# Small molecules in raw Russet potato tubers (Solanum tuberosum)

Russet potatoes from grocery stores were prepared as commonly eaten, chopped, freeze-dried and powdered, then profiled by reverse-phase liquid chromatography–mass spectrometry in negative ion mode. The potato tuber is a starch storage organ, and negative-mode analysis mainly reports its organic acids, amino acid derivatives and phenolics.

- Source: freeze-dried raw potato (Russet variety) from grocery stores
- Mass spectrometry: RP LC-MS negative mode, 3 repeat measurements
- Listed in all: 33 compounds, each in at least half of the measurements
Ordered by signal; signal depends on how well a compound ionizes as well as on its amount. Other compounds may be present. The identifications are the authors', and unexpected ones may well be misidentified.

1. Citric acid
2. Aconitic acid
3. Pyroglutamic acid
4. Histidine
5. Oxalic acid
6. Pantothenic acid
7. Salidroside
8. 3-Hydroxydecanoic acid
9. Digalactosylglycerol (tentative)
10. Salicylate glucoside
11. Butyric acid or Isobutyric acid
12. N6-Acetyllysine
13. 2-Methylcitric acid or Homocitric acid
14. N-Acetylmethionine
15. 2-Aminoadipic acid
16. 3-Hydroxyoctanoic acid
17. 4-Hydroxycinnamic acid
18. FA 6:0: seen in 2 of 3
19. FA 12:2 (tentative)
20. Glycerol
21. Phosphoethanolamine
22. Thymine
23. 4-Hydroxybenzoic acid
24. 3-Hydroxyhexanoic acid
25. N-Acetylisoleucine
26. 6-Oxopiperidine-2-carboxylic acid
27. Xanthosine
28. FA 22:1
29. Pantoic acid
30. N6-Carbamoylthreonyladenosine
31. N-Acetylphenylalanine
32. Octadecadienedioic acid (tentative)
33. N-Acetylvaline

Citric acid, the main organic acid of potato tubers, leads, followed by aconitic acid, pyroglutamic acid and histidine. Oxalic acid is also detected, in line with its known occurrence in potatoes.